Integrin alpha-V (Itgav), Mus musculus (entries 1 to 209 of 418)

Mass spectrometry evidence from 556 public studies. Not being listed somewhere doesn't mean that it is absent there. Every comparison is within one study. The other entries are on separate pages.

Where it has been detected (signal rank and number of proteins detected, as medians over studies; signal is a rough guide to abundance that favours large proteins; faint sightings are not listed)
podocytes  rank 150 of 5500 (2 studies, 76 to 220)
lung fibroblasts  rank 200 of 7100 (1 study)
glomeruli  rank 360 of 9700 (1 study)
KP-1 cells  rank 310 of 3600 (1 study)
thoracic aorta  rank 450 of 7900 (1 study)
spinal cord stem cell cultures  rank 380 of 4900 (1 study)
superior mesenteric artery  rank 290 of 2400 (1 study)
fibroblasts  rank 500 of 6400 (2 studies, 140 to 860)
pulmonary artery smooth muscle cells  rank 320 of 2200 (1 study)
cortical astrocytes  rank 430 of 3900 (2 studies, 380 to 480)
pericytes  rank 500 of 5000 (1 study)
Th17 cells  rank 590 of 6000 (1 study)
back skin dermis  rank 330 of 1900 (1 study)
osteoclasts  rank 450 of 3400 (1 study)
granulosa cells  rank 460 of 3200 (1 study)
skin fibroblasts  rank 600 of 5400 (1 study)
kidney glomerulus  rank 780 of 8800 (1 study)
aorta  rank 510 of 3600 (5 studies, 340 to 1000)
MH22a cells  rank 700 of 6300 (1 study)
tenocytes  rank 710 of 6200 (1 study)
B16 cells  rank 680 of 5600 (1 study)
thalamus  rank 850 of 8800 (1 study)
liver sinusoidal endothelial cells  rank 740 of 6500 (1 study)
dorsal root ganglion macrophages  rank 400 of 1900 (1 study)
cortical cultures  rank 610 of 4200 (1 study)
CLU177 cells  rank 630 of 4100 (1 study)
aortic root  rank 500 of 2400 (1 study)
MIN6 cells  rank 760 of 5600 (2 studies, 190 to 1300)
lymph node fibroblastic reticular cells  rank 540 of 2800 (1 study)
cultured microglia  rank 880 of 7000 (1 study)
neural stem cells  rank 670 of 4000 (3 studies, 310 to 3500)
embryo head  rank 930 of 7400 (1 study)
intestinal smooth muscle  rank 340 of 960 (1 study)
astrocytes  rank 910 of 6800 (2 studies, 560 to 1300)
ear dermis  rank 490 of 2000 (1 study)
cancer-associated fibroblasts  rank 830 of 5500 (1 study)
spinal cord neural stem cells  rank 850 of 5400 (1 study)
T-cell blasts  rank 790 of 4100 (1 study)
KPK cells  rank 740 of 3700 (1 study)
aortic arch  rank 570 of 1900 (2 studies, 190 to 950)
cortico-hippocampal neurons  rank 800 of 3800 (1 study)
ovary  rank 1100 of 6900 (2 studies, 750 to 1400)
glomerulus  rank 870 of 4200 (5 studies, 520 to 1800)
gonadal white adipose tissue  rank 440 of 1000 (1 study)
forebrain  rank 1200 of 7600 (1 study)
microglia  rank 1100 of 6000 (9 studies, middle half 820 to 1500)
embryonic fibroblasts  rank 1000 of 5000 (25 studies, middle half 760 to 1400)
lung tumor  rank 1100 of 5500 (1 study)
calvarial osteoblasts  rank 1000 of 4800 (1 study)
macrophages  rank 1100 of 5500 (2 studies, 680 to 1600)
cecal submucosal edema  rank 680 of 2100 (1 study)
colon epithelial cells  rank 1200 of 5800 (4 studies, 940 to 1400)
quadriceps muscle  rank 1100 of 4700 (2 studies, 660 to 1500)
gonadal white adipocytes  rank 1400 of 7600 (1 study)
mesangial cells  rank 980 of 3500 (1 study)
colon epithelium (Mus musculus with Citrobacter rodentium)  rank 1300 of 6300 (1 study)
TtT/GF cells  rank 750 of 2000 (1 study)
pancreatic cancer cells  rank 1400 of 7100 (1 study)
nucleus pulposus  rank 1100 of 4300 (1 study)
liver-recruited macrophages  rank 1200 of 4600 (1 study)
Y1 cells  rank 1000 of 3400 (1 study)
immortalized macrophages  rank 1300 of 4900 (1 study)
renal proximal tubule cells  rank 810 of 2000 (1 study)
cardiac outflow tract  rank 1400 of 6200 (1 study)
C2C12 cells  rank 1400 of 6100 (2 studies, 1400 to 1500)
posterior presomitic mesoderm  rank 1600 of 7400 (1 study)
preosteoclasts  rank 1400 of 5600 (1 study)
bone marrow-derived macrophages  rank 1400 of 5600 (10 studies, middle half 970 to 1800)
somites  rank 1700 of 7500 (1 study)
anterior presomitic mesoderm  rank 1700 of 7500 (1 study)
forepaw  rank 1200 of 3500 (1 study)
mIMCD-3 cells  rank 1400 of 5100 (2 studies, 1300 to 1500)
diaphragm  rank 1600 of 6100 (1 study)
NIH-3T3 cells  rank 1400 of 4900 (7 studies, 730 to 3200)
cortical cultures (Mus musculus with Human alphaherpesvirus 1)  rank 1300 of 4100 (1 study)
small mesenteric artery  rank 680 of 1100 (1 study)
tendon  rank 1100 of 3000 (2 studies, 820 to 1400)
hippocampal neurons  rank 1800 of 7300 (2 studies, 1700 to 1900)
prefrontal cortex  rank 1600 of 5600 (4 studies, 800 to 1900)
MPC3 cells  rank 1100 of 2500 (1 study)
LLC cells  rank 1600 of 5500 (1 study)
LM3 cells  rank 1600 of 5800 (1 study)
sciatic nerve  rank 1600 of 5500 (6 studies, 420 to 1900)
intestinal villus  rank 690 of 1000 (1 study)
Hoxb8-derived macrophages  rank 1400 of 4300 (1 study)
C2C12 myotubes  rank 1300 of 3700 (4 studies, 790 to 1800)
dorsal root ganglion  rank 1900 of 7900 (3 studies, 290 to 2100)
hepatoma cells  rank 2000 of 8600 (1 study)
intestinal crypt (Paneth cell-enriched)  rank 690 of 1000 (1 study)
intestine  rank 1800 of 6000 (4 studies, 710 to 2700)
lung  rank 1700 of 5700 (19 studies, middle half 1100 to 2100)
neural retina  rank 1800 of 6200 (2 studies, 1400 to 2200)
stomach  rank 2000 of 7700 (3 studies, 1500 to 2300)
skin  rank 1200 of 2700 (3 studies, 830 to 2300)
bEnd.3 cells  rank 1700 of 5300 (2 studies, 1300 to 2100)
frontal cortex  rank 1700 of 5400 (2 studies, 1400 to 2000)
iKras PDAC cells  rank 1700 of 5100 (1 study)
paw skin  rank 1900 of 6900 (2 studies, 1800 to 2100)
hippocampal slice culture  rank 980 of 1800 (1 study)
glomerular endothelial cells  rank 1500 of 4000 (1 study)
MEF cells  rank 1700 of 5100 (1 study)
hepatocytes  rank 2000 of 7100 (2 studies, 1800 to 2300)
brain  rank 1800 of 5800 (34 studies, middle half 1400 to 2200)
Th2 cells  rank 2100 of 7200 (2 studies, 1600 to 2500)
NCU10K cells  rank 1500 of 3600 (1 study)
dentate gyrus  rank 1500 of 3800 (2 studies, 1200 to 1900)
late 2-cell embryo  rank 1800 of 5200 (2 studies, 1500 to 2100)
kidney  rank 1800 of 5500 (20 studies, middle half 1000 to 2500)
mammary xenograft tumor (Homo sapiens with Mus musculus)  rank 2300 of 8100 (1 study)
B16-F10 cells  rank 2200 of 7400 (1 study)
splenic red pulp macrophages  rank 2000 of 6400 (1 study)
heart left ventricle  rank 1800 of 5000 (3 studies, 1400 to 2800)
GT1-7 cells  rank 1500 of 3700 (1 study)
EpH4 cells  rank 1100 of 1800 (1 study)
cerebral cortex  rank 1900 of 5600 (12 studies, middle half 1300 to 2600)
kidney tubules  rank 2000 of 6100 (2 studies, 1600 to 2400)
nucleus accumbens  rank 1900 of 5400 (1 study)
colon  rank 1500 of 3300 (12 studies, middle half 1400 to 1700)
pancreatic islets  rank 2200 of 7200 (4 studies, 1800 to 2700)
E0771 cells  rank 2000 of 6000 (1 study)
mixed forebrain culture  rank 1500 of 3300 (1 study)
jejunum  rank 2000 of 5400 (3 studies, 740 to 2000)
brain endothelial cells  rank 1900 of 4900 (4 studies, 1200 to 2400)
RIL-175 cells  rank 1200 of 1900 (1 study)
lens  rank 1500 of 3100 (2 studies)
circle of Willis  rank 1700 of 4000 (1 study)
3T3-L1 adipocytes  rank 1500 of 3000 (1 study)
cortex  rank 1800 of 4200 (3 studies, 120 to 1900)
small cell lung cancer cells  rank 2100 of 5700 (1 study)
primary myoblasts  rank 2000 of 5000 (2 studies, 1300 to 2700)
ML-1 cells  rank 2300 of 7000 (1 study)
hippocampus  rank 1900 of 4500 (35 studies, middle half 1500 to 2100)
blastocyst  rank 2000 of 5200 (2 studies, 1600 to 2400)
AML12 cells  rank 2200 of 5800 (2 studies, 1700 to 2600)
oocytes  rank 1700 of 3600 (2 studies, 1600 to 1800)
visceral adipose tissue  rank 2300 of 6300 (2 studies, 2200 to 2400)
kidney medullary cells  rank 1900 of 4200 (1 study)
pancreatic epithelial cells  rank 2100 of 5400 (1 study)
Hepa 1-6 cells  rank 2600 of 7800 (1 study)
subcutaneous adipose tissue  rank 2300 of 6200 (2 studies, 2000 to 2600)
back skin  rank 1700 of 3600 (1 study)
blood myeloid cells  rank 2300 of 6000 (1 study)
Pfa1 embryonic fibroblasts  rank 1600 of 2800 (1 study)
synovial fluid cells  rank 1700 of 3100 (1 study)
cerebellum  rank 2200 of 5700 (8 studies, middle half 1600 to 2700)
muscle-tendon junction  rank 1700 of 3400 (1 study)
full-grown oocytes  rank 1700 of 3200 (2 studies, 1500 to 1900)
γδT17 cells  rank 2300 of 6100 (1 study)
NSC-34 cells  rank 2400 of 6300 (1 study)
MII oocytes  rank 2200 of 5200 (2 studies)
cecum  rank 2000 of 4200 (1 study)
cytotoxic T cells  rank 2500 of 6600 (5 studies, 1800 to 2700)
corpus callosum  rank 2200 of 5100 (2 studies, 1700 to 2800)
late 1-cell embryo  rank 2300 of 5200 (2 studies, 1900 to 2600)
retina  rank 2100 of 4500 (9 studies, middle half 1800 to 2700)
heart  rank 2200 of 4800 (14 studies, middle half 1600 to 2800)
N9 microglia  rank 2500 of 6300 (1 study)
ileum  rank 2500 of 6100 (1 study)
cardiomyocytes  rank 2500 of 5800 (2 studies, 1900 to 3000)
hypothalamus  rank 2700 of 6700 (4 studies, 1400 to 3200)
bone marrow neutrophils  rank 2100 of 4000 (3 studies, 1400 to 2100)
striatum  rank 2600 of 6100 (6 studies, 1600 to 3600)
spinal cord macrophages  rank 3000 of 8400 (1 study)
gastric epithelial cells  rank 2200 of 4400 (1 study)
left atrium  rank 2400 of 5300 (2 studies, 2300 to 2600)
cortical neurons  rank 2600 of 6000 (5 studies, 2200 to 3900)
reprogrammed hepatocytes  rank 2100 of 3800 (1 study)
peripheral nerve  rank 1800 of 2900 (1 study)
J774A.1 cells  rank 2600 of 5900 (1 study)
lung neutrophils  rank 2100 of 4000 (2 studies, 2000 to 2300)
skeletal muscle  rank 2100 of 3700 (6 studies, 1800 to 2300)
soleus muscle  rank 2400 of 4900 (4 studies, 1200 to 2900)
submandibular gland  rank 2100 of 3900 (1 study)
right atrium  rank 2500 of 5500 (2 studies, 2500 to 2600)
Hoxb8-derived neutrophils  rank 2100 of 3900 (1 study)
large intestine  rank 2900 of 7300 (1 study)
Neuro-2a cells  rank 2900 of 7200 (2 studies, 1700 to 4100)
muscle  rank 2000 of 3500 (2 studies, 1800 to 2200)
lymph node T cells  rank 2900 of 7000 (1 study)
cortical GFP-negative cells  rank 2400 of 4700 (1 study)
alveolar type 2 cells  rank 2100 of 3700 (1 study)
distal colon  rank 2700 of 6000 (1 study)
IMG microglial cells  rank 3100 of 7700 (2 studies, 2200 to 4000)
sublingual gland  rank 2200 of 3900 (1 study)
epididymal white adipose tissue  rank 2800 of 6200 (3 studies, 1500 to 2800)
liver endothelial cells  rank 2300 of 4100 (1 study)
head  rank 2700 of 5800 (1 study)
small intestine  rank 2800 of 6000 (2 studies, 2300 to 3400)
intestinal organoids  rank 2700 of 5300 (2 studies, 1200 to 4200)
femur  rank 2200 of 3700 (2 studies, 720 to 3800)
embryo  rank 2800 of 5700 (1 study)
alveolar macrophages  rank 2300 of 4000 (1 study)
muscle stem cells  rank 2800 of 5900 (2 studies, 2600 to 3100)
intestinal epithelial cells  rank 3200 of 7300 (1 study)
lung adenocarcinoma cells  rank 2800 of 5500 (1 study)
embryonic stem cells  rank 3000 of 6400 (10 studies, middle half 2800 to 3200)
sperm  rank 2400 of 4200 (1 study)
proximal colon  rank 2900 of 5900 (1 study)
liver  rank 2900 of 6000 (40 studies, middle half 2200 to 3400)
testis  rank 3200 of 6600 (6 studies, 1400 to 3900)
Hoxb8 progenitor cells  rank 2800 of 4800 (1 study)
Pfa1 cells  rank 2600 of 4100 (1 study)
primary hepatocytes  rank 2800 of 4900 (2 studies, 2600 to 3000)
subcutaneous white adipose tissue  rank 3200 of 6100 (3 studies, 2400 to 3800)
spleen  rank 3400 of 7000 (10 studies, middle half 2600 to 3800)
right ventricle  rank 2900 of 4900 (2 studies)
left ventricle  rank 2900 of 4900 (3 studies, 2600 to 3300)
BV-2 cells  rank 3300 of 6200 (3 studies, 3100 to 4700)
CD4+ T cells  rank 3600 of 7100 (6 studies, 2400 to 3800)